## BMP 16:0_18:2_18:2

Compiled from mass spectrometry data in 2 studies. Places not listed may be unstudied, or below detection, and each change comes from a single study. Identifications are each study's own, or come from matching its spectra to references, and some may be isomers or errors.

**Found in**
- liver (Mus musculus) — 1 study
- liver tumor (Mus musculus) — 1 study

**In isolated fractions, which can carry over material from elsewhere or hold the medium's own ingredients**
- heart, mitochondria (Mus musculus) — 1 study